Title: Felis catus Matrin 3 (MATR3)

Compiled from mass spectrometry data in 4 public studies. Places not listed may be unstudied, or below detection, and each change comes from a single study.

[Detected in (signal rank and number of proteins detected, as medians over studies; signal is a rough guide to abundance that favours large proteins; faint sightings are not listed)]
  brain | rank 240 of 1300 (1 study)
  renal cortex | rank 460 of 2600 (1 study)
  renal medulla | rank 480 of 2400 (1 study)
  oocytes | rank 1100 of 3200 (1 study)
  connective tissue | rank 1200 of 1800 (1 study)